# Oryctolagus cuniculus Eukaryotic elongation factor, selenocysteine-tRNA specific (EEFSEC)

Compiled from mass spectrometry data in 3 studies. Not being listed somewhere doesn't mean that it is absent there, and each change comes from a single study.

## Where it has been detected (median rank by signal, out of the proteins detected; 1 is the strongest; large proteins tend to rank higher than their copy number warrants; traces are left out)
- liver (Oryctolagus cuniculus with Rabbit haemorrhagic disease virus); no. 810 of 1200 (1 study)
- heart left ventricle; no. 2100 of 4300 (1 study)

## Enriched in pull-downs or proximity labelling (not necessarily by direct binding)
- Oxa1 presequence-DHFR pull-down vs DHFR alone, in anti-DHFR immunoprecipitates from rabbit reticulocyte lysate containing in vitro synthesized DHFR: quantified only in Oxa1-DHFR (n=3)
- Su9 presequence-DHFR pull-down vs DHFR alone, in anti-DHFR immunoprecipitates from rabbit reticulocyte lysate containing in vitro synthesized DHFR: quantified only in Su9-DHFR (n=3)